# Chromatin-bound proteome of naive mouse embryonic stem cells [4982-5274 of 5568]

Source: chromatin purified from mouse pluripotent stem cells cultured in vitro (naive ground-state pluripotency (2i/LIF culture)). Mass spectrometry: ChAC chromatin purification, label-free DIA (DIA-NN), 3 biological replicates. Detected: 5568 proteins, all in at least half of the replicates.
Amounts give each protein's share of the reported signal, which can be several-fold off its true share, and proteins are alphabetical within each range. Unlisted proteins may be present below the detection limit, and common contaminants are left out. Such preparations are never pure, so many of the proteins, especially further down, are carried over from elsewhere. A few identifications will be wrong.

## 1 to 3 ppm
{"Symbol": "Acat1", "Accession": "Q8QZT1"}
{"Symbol": "Acat2", "Accession": "Q8CAY6"}
{"Symbol": "Adck1", "Accession": "Q9D0L4"}
{"Symbol": "Ahsa2", "Accession": "Q8N9S3"}
{"Symbol": "Akna", "Accession": "Q80VW7"}
{"Symbol": "Amer1", "Accession": "Q7TS75"}
{"Symbol": "Ankrd10", "Accession": "Q99LW0"}
{"Symbol": "Ankrd35", "Accession": "E9Q9D8"}
{"Symbol": "Asah1", "Accession": "Q9WV54"}
{"Symbol": "Atp11b", "Accession": "Q6DFW5"}
{"Symbol": "Atp5mk", "Accession": "Q78IK2"}
{"Symbol": "Atp7a", "Accession": "Q64430"}
{"Symbol": "Axin1", "Accession": "O35625"}
{"Symbol": "Bcap29", "Accession": "Q61334"}
{"Symbol": "Bend4", "Accession": "P86174"}
{"Symbol": "Ccdc120", "Accession": "A2AEV7"}
{"Symbol": "Ccdc97", "Accession": "Q9DBT3"}
{"Symbol": "Cdc26", "Accession": "Q99JP4"}
{"Symbol": "Chpf", "Accession": "Q6IQX7"}
{"Symbol": "Cks1b", "Accession": "P61025"}
{"Symbol": "Clcn2", "Accession": "Q9R0A1"}
{"Symbol": "Cnksr3", "Accession": "Q8BMA3"}
{"Symbol": "Commd3", "Accession": "Q63829"}
{"Symbol": "Cops5", "Accession": "O35864"}
{"Symbol": "Cops7a", "Accession": "Q9CZ04"}
{"Symbol": "Cpne3", "Accession": "Q8BT60"}
{"Symbol": "Ctcfl", "Accession": "A2APF3"}
{"Symbol": "Dcun1d3", "Accession": "Q8K0V2"}
{"Symbol": "Dennd2a", "Accession": "Q8C4S8"}
{"Symbol": "Dhx57", "Accession": "Q6P5D3"}
{"Symbol": "Dmac2", "Accession": "Q9D7K5"}
{"Symbol": "Dnajc24", "Accession": "Q91ZF0"}
{"Symbol": "Dop1b", "Accession": "Q3UHQ6"}
{"Symbol": "Ebp", "Accession": "P70245"}
{"Symbol": "Eef2k", "Accession": "O08796"}
{"Symbol": "Exog", "Accession": "Q8C163"}
{"Symbol": "Fam91a1", "Accession": "Q3UVG3"}
{"Symbol": "Fbxl20", "Accession": "Q9CZV8"}
{"Symbol": "Fbxo21", "Accession": "Q8VDH1"}
{"Symbol": "Fhip1b", "Accession": "Q3U2I3"}
{"Symbol": "Foxo3", "Accession": "Q9WVH4"}
{"Symbol": "G6pdx", "Accession": "Q00612"}
{"Symbol": "Glo1", "Accession": "Q9CPU0"}
{"Symbol": "Grpel2", "Accession": "O88396"}
{"Symbol": "Gtpbp10", "Accession": "Q8K013"}
{"Symbol": "Gtpbp6", "Accession": "Q3U6U5"}
{"Symbol": "Hdgfl3", "Accession": "Q9JMG7"}
{"Symbol": "Homer3", "Accession": "Q99JP6"}
{"Symbol": "Ints6l", "Accession": "Q8BND4"}
{"Symbol": "Itch", "Accession": "Q8C863"}
{"Symbol": "Kif1b", "Accession": "Q60575"}
{"Symbol": "Kifbp", "Accession": "Q6ZPU9"}
{"Symbol": "Klf12", "Accession": "O35738"}
{"Symbol": "Klhdc4", "Accession": "Q921I2"}
{"Symbol": "Lad1", "Accession": "P57016"}
{"Symbol": "Lcmt1", "Accession": "A0A0U1RNF2"}
{"Symbol": "Mark4", "Accession": "Q8CIP4"}
{"Symbol": "Mdk", "Accession": "P12025"}
{"Symbol": "Meak7", "Accession": "Q8K0P3"}
{"Symbol": "Med10", "Accession": "Q9CXU0"}
{"Symbol": "Mical1", "Accession": "Q8VDP3"}
{"Symbol": "Mllt3", "Accession": "A2AM29"}
{"Symbol": "Mrpl27", "Accession": "Q99N92"}
{"Symbol": "Mrps10", "Accession": "Q80ZK0"}
{"Symbol": "Mrps24", "Accession": "Q9CQV5"}
{"Symbol": "Mterf3", "Accession": "Q8R3J4"}
{"Symbol": "Mtmr12", "Accession": "Q80TA6"}
{"Symbol": "Ncoa1", "Accession": "P70365"}
{"Symbol": "Ndufb4", "Accession": "Q9CQC7"}
{"Symbol": "Ndufc2", "Accession": "Q9CQ54"}
{"Symbol": "Nefm", "Accession": "P08553"}
{"Symbol": "Net1", "Accession": "Q9Z206"}
{"Symbol": "Nr2c1", "Accession": "Q505F1"}
{"Symbol": "Nsl1", "Accession": "Q8K305"}
{"Symbol": "Parp16", "Accession": "Q7TMM8"}
{"Symbol": "Pccb", "Accession": "Q99MN9"}
{"Symbol": "PcgF3", "Accession": "Q8BTQ0"}
{"Symbol": "Pias1", "Accession": "O88907"}
{"Symbol": "Pigu", "Accession": "Q8K358"}
{"Symbol": "Plk4", "Accession": "Q64702"}
{"Symbol": "Pms2", "Accession": "P54279"}
{"Symbol": "Poc1b", "Accession": "Q8BHD1"}
{"Symbol": "Ppp2r2d", "Accession": "Q925E7"}
{"Symbol": "Ppp2r5a", "Accession": "Q6PD03"}
{"Symbol": "Prorsd1", "Accession": "Q9D820"}
{"Symbol": "Psma6", "Accession": "Q9QUM9"}
{"Symbol": "Psmg2", "Accession": "Q9EST4"}
{"Symbol": "Rab34", "Accession": "Q64008"}
{"Symbol": "Ralbp1", "Accession": "Q62172"}
{"Symbol": "Rap2c", "Accession": "Q8BU31"}
{"Symbol": "Rasa1", "Accession": "E9PYG6"}
{"Symbol": "Rasal2", "Accession": "D3YUS5"}
{"Symbol": "Rcor3", "Accession": "A0A0A6YXM5"}
{"Symbol": "Rfxap", "Accession": "Q8VCG9"}
{"Symbol": "Ric1", "Accession": "Q69ZJ7"}
{"Symbol": "Rnf31", "Accession": "Q924T7"}
{"Symbol": "Rnf6", "Accession": "Q9DBU5"}
{"Symbol": "Rpgrip1l", "Accession": "Q8CG73"}
{"Symbol": "Scp2", "Accession": "P32020"}
{"Symbol": "Sfi1", "Accession": "Q3UZY0"}
{"Symbol": "Ska1", "Accession": "Q9CPV1"}
{"Symbol": "Slc25a17", "Accession": "O70579"}
{"Symbol": "Slc35b2", "Accession": "Q91ZN5"}
{"Symbol": "Slc4a10", "Accession": "Q5DTL9"}
{"Symbol": "Smpd2", "Accession": "O70572"}
{"Symbol": "Snf8", "Accession": "Q9CZ28"}
{"Symbol": "St14", "Accession": "P56677"}
{"Symbol": "Stom", "Accession": "P54116"}
{"Symbol": "Stx7", "Accession": "O70439"}
{"Symbol": "Supt3", "Accession": "Q8BVY4"}
{"Symbol": "Taok3", "Accession": "Q8BYC6"}
{"Symbol": "Tbrg1", "Accession": "Q3UB74"}
{"Symbol": "Tenm2", "Accession": "Q9WTS5"}
{"Symbol": "Tmcc1", "Accession": "Q69ZZ6"}
{"Symbol": "Tnip1", "Accession": "Q9WUU8"}
{"Symbol": "Tp53", "Accession": "P02340"}
{"Symbol": "Tpd52", "Accession": "Q62393"}
{"Symbol": "Tpd52l2", "Accession": "Q9CYZ2"}
{"Symbol": "Tst", "Accession": "P52196"}
{"Symbol": "Ttc9c", "Accession": "Q810A3"}
{"Symbol": "Txndc9", "Accession": "Q9CQ79"}
{"Symbol": "Tyw3", "Accession": "Q8BSA9"}
{"Symbol": "Ube2o", "Accession": "Q6ZPJ3"}
{"Symbol": "Ubqln1", "Accession": "Q8R317"}
{"Symbol": "Upf3a", "Accession": "Q3ULJ3"}
{"Symbol": "Usp34", "Accession": "Q6ZQ93"}
{"Symbol": "Vta1", "Accession": "Q9CR26"}
{"Symbol": "Vwa5a", "Accession": "Q99KC8"}
{"Symbol": "Wdr11", "Accession": "Q8K1X1"}
{"Symbol": "Zbtb48", "Accession": "Q1H9T6"}
{"Symbol": "Zcchc2", "Accession": "Q69ZB8"}
{"Symbol": "Zfp7", "Accession": "Q3TFZ4"}
{"Symbol": "Zfp715", "Accession": "G3X9T1"}
{"Symbol": "Zfp969", "Accession": "A2ART2"}
{"Symbol": "Zgrf1", "Accession": "Q0VGT4"}

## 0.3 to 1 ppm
{"Gene name": "1110059E24Rik", "Accession": "J3QNR9"}
{"Gene name": "Alg1", "Accession": "Q921Q3"}
{"Gene name": "Amer2", "Accession": "Q8CCJ4"}
{"Gene name": "Apobec1", "Accession": "P51908"}
{"Gene name": "Arhgap39", "Accession": "P59281"}
{"Gene name": "Arhgap42", "Accession": "B2RQE8"}
{"Gene name": "Arl6ip1", "Accession": "Q9JKW0"}
{"Gene name": "Armc9", "Accession": "Q9D2I5"}
{"Gene name": "Armcx4", "Accession": "E9PWM3"}
{"Gene name": "Asap2", "Accession": "Q7SIG6"}
{"Gene name": "Atp6v1g1", "Accession": "Q9CR51"}
{"Gene name": "Bahd1", "Accession": "Q497V6"}
{"Gene name": "Bak1", "Accession": "O08734"}
{"Gene name": "Bloc1s2", "Accession": "Q9CWG9"}
{"Gene name": "Bltp1", "Accession": "A2AAE1"}
{"Gene name": "C2cd2", "Accession": "E9Q3C1"}
{"Gene name": "Cacna1s", "Accession": "Q02789"}
{"Gene name": "Cacnb2", "Accession": "Q8CC27"}
{"Gene name": "Camk1d", "Accession": "Q8BW96"}
{"Gene name": "Caskin2", "Accession": "Q8VHK1"}
{"Gene name": "Cds2", "Accession": "Q99L43"}
{"Gene name": "Clcn7", "Accession": "O70496"}
{"Gene name": "Cnpy3", "Accession": "Q9DAU1"}
{"Gene name": "Col16a1", "Accession": "Q8BLX7"}
{"Gene name": "Cox15", "Accession": "Q8BJ03"}
{"Gene name": "Cpt1b", "Accession": "Q924X2"}
{"Gene name": "Daam1", "Accession": "Q8BPM0"}
{"Gene name": "Dedd", "Accession": "Q9Z1L3"}
{"Gene name": "Dgkh", "Accession": "D3YXJ0"}
{"Gene name": "Dock9", "Accession": "Q8BIK4"}
{"Gene name": "Dpysl2", "Accession": "O08553"}
{"Gene name": "Dtl", "Accession": "Q3TLR7"}
{"Gene name": "E2f4", "Accession": "Q8R0K9"}
{"Gene name": "Elmo3", "Accession": "Q8BYZ7"}
{"Gene name": "Ercc6l2", "Accession": "Q9JIM3"}
{"Gene name": "Ergic2", "Accession": "Q9CR89"}
{"Gene name": "Fibp", "Accession": "Q9JI19"}
{"Gene name": "Fpgs", "Accession": "P48760"}
{"Gene name": "Gabpb2", "Accession": "P81069"}
{"Gene name": "Gdap2", "Accession": "Q9DBL2"}
{"Gene name": "Gga3", "Accession": "Q8BMI3"}
{"Gene name": "Gm43951", "Accession": "A0A0N4SUT6"}
{"Gene name": "Gm7072", "Accession": "A0A3B2WCF4"}
{"Gene name": "Gmpr2", "Accession": "Q99L27"}
{"Gene name": "Gnb4", "Accession": "P29387"}
{"Gene name": "Gnptab", "Accession": "Q69ZN6"}
{"Gene name": "Gpn3", "Accession": "Q9D3W4"}
{"Gene name": "Grhl2", "Accession": "Q8K5C0"}
{"Gene name": "Hagh", "Accession": "Q99KB8"}
{"Gene name": "Hm13", "Accession": "Q9D8V0"}
{"Gene name": "Hrob", "Accession": "Q32P12"}
{"Gene name": "Htt", "Accession": "P42859"}
{"Gene name": "Ift140", "Accession": "E9PY46"}
{"Gene name": "Ift81", "Accession": "O35594"}
{"Gene name": "Inpp5d", "Accession": "Q9ES52"}
{"Gene name": "Jade2", "Accession": "Q6ZQF7"}
{"Gene name": "Katnbl1", "Accession": "Q9CWJ3"}
{"Gene name": "Kcmf1", "Accession": "Q80UY2"}
{"Gene name": "Kctd3", "Accession": "Q8BFX3"}
{"Gene name": "Kiaa0232", "Accession": "Q80U59"}
{"Gene name": "Kiaa0753", "Accession": "Q6A000"}
{"Gene name": "Krcc1", "Accession": "Q99JT5"}
{"Gene name": "Lamp1", "Accession": "P11438"}
{"Gene name": "Lin37", "Accession": "Q9D8N6"}
{"Gene name": "Lonrf1", "Accession": "D3YY23"}
{"Gene name": "Lrrc1", "Accession": "Q80VQ1"}
{"Gene name": "Lyrm4", "Accession": "Q8K215"}
{"Gene name": "Matn3", "Accession": "O35701"}
{"Gene name": "Med11", "Accession": "Q9D8C6"}
{"Gene name": "Med28", "Accession": "Q920D3"}
{"Gene name": "Memo1", "Accession": "Q91VH6"}
{"Gene name": "Mesd", "Accession": "Q9ERE7"}
{"Gene name": "Mettl17", "Accession": "Q3U2U7"}
{"Gene name": "Mettl8", "Accession": "A2AUU0"}
{"Gene name": "Mindy1", "Accession": "Q76LS9"}
{"Gene name": "Mix23", "Accession": "Q8R3Q6"}
{"Gene name": "Mlx", "Accession": "O08609"}
{"Gene name": "Mocs1", "Accession": "Q5RKZ7"}
{"Gene name": "Mrm2", "Accession": "Q9CPY0"}
{"Gene name": "Mrps11", "Accession": "Q9DCA2"}
{"Gene name": "Myo6", "Accession": "Q64331"}
{"Gene name": "Mysm1", "Accession": "Q69Z66"}
{"Gene name": "Naxd", "Accession": "Q9CZ42"}
{"Gene name": "Neil1", "Accession": "Q8K4Q6"}
{"Gene name": "Nek4", "Accession": "Q9Z1J2"}
{"Gene name": "Nfe2l1", "Accession": "Q61985"}
{"Gene name": "Nfkbil1", "Accession": "O88995"}
{"Gene name": "Nin", "Accession": "Q61043"}
{"Gene name": "Ninl", "Accession": "Q6ZQ12"}
{"Gene name": "Nt5c2", "Accession": "Q3V1L4"}
{"Gene name": "Nudt19", "Accession": "P11930"}
{"Gene name": "Odf2l", "Accession": "Q9D478"}
{"Gene name": "Pars2", "Accession": "Q8CFI5"}
{"Gene name": "Pde12", "Accession": "Q3TIU4"}
{"Gene name": "Pdf", "Accession": "S4R2K0"}
{"Gene name": "Pdzd4", "Accession": "Q9QY39"}
{"Gene name": "Pgs1", "Accession": "Q8BHF7"}
{"Gene name": "Pik3cb", "Accession": "Q8BTI9"}
{"Gene name": "Pkn3", "Accession": "Q8K045"}
{"Gene name": "Pou5f2", "Accession": "Q9DAC9"}
{"Gene name": "Ppfia4", "Accession": "A0A087WPJ3"}
{"Gene name": "Ppl", "Accession": "Q9R269"}
{"Gene name": "Ppme1", "Accession": "Q8BVQ5"}
{"Gene name": "Prkaa2", "Accession": "Q8BRK8"}
{"Gene name": "Prkd2", "Accession": "Q8BZ03"}
{"Gene name": "Prorp", "Accession": "Q8JZY4"}
{"Gene name": "Psmc3ip", "Accession": "O35047"}
{"Gene name": "Ptpn11", "Accession": "P35235"}
{"Gene name": "Pttg1", "Accession": "Q9CQJ7"}
{"Gene name": "Pusl1", "Accession": "A2ADA5"}
{"Gene name": "Pxn", "Accession": "Q8VI36"}
{"Gene name": "Rab9b", "Accession": "Q8BHH2"}
{"Gene name": "Rapgef3", "Accession": "Q8VCC8"}
{"Gene name": "Rchy1", "Accession": "Q9CR50"}
{"Gene name": "Reep2", "Accession": "Q8VCD6"}
{"Gene name": "Rell1", "Accession": "Q8K2J7"}
{"Gene name": "Rnf220", "Accession": "Q6PDX6"}
{"Gene name": "Saysd1", "Accession": "Q8K190"}
{"Gene name": "Sdf4", "Accession": "Q61112"}
{"Gene name": "Sec24d", "Accession": "Q6NXL1"}
{"Gene name": "Sfmbt1", "Accession": "Q9JMD1"}
{"Gene name": "Sgta", "Accession": "Q8BJU0"}
{"Gene name": "Sh3glb1", "Accession": "Q9JK48"}
{"Gene name": "Slc25a19", "Accession": "Q9DAM5"}
{"Gene name": "Smarca2", "Accession": "Q6DIC0"}
{"Gene name": "Snap29", "Accession": "Q9ERB0"}
{"Gene name": "Snx8", "Accession": "Q8CFD4"}
{"Gene name": "Sp8", "Accession": "Q8BMJ8"}
{"Gene name": "Spata6", "Accession": "Q3U6K5"}
{"Gene name": "Spats2l", "Accession": "Q91WJ7"}
{"Gene name": "Tarbp1", "Accession": "E9Q368"}
{"Gene name": "Tgif1", "Accession": "P70284"}
{"Gene name": "Tiam1", "Accession": "Q60610"}
{"Gene name": "Timm17b", "Accession": "Q9Z0V7"}
{"Gene name": "Tkfc", "Accession": "Q8VC30"}
{"Gene name": "Tmed7", "Accession": "D3YZZ5"}
{"Gene name": "Tmem135", "Accession": "Q9CYV5"}
{"Gene name": "Tor1b", "Accession": "Q9ER41"}
{"Gene name": "Tpp2", "Accession": "Q64514"}
{"Gene name": "Tpst1", "Accession": "O70281"}
{"Gene name": "Trim39", "Accession": "Q9ESN2"}
{"Gene name": "Trim59", "Accession": "Q922Y2"}
{"Gene name": "Trip11", "Accession": "E9Q512"}
{"Gene name": "Trmt11", "Accession": "Q9CWH5"}
{"Gene name": "Usp1", "Accession": "Q8BJQ2"}
{"Gene name": "Vps28", "Accession": "Q9D1C8"}
{"Gene name": "Vps39", "Accession": "Q8R5L3"}
{"Gene name": "Wdr19", "Accession": "Q3UGF1"}
{"Gene name": "Wdr20", "Accession": "Q3UWE6"}
{"Gene name": "Wdr37", "Accession": "Q8CBE3"}
{"Gene name": "Yif1a", "Accession": "Q91XB7"}
{"Gene name": "Yipf3", "Accession": "Q3UDR8"}
{"Gene name": "Zc3h7a", "Accession": "E9PWW6"}
{"Gene name": "Zfp105", "Accession": "G3X9I0"}
{"Gene name": "Zfp729b", "Accession": "Q80VN4"}
{"Gene name": "Zfp984", "Accession": "A2A7A2"}
{"Gene name": "Znf639", "Accession": "Q99KZ6"}
{"Gene name": "Zswim8", "Accession": "Q3UHH1"}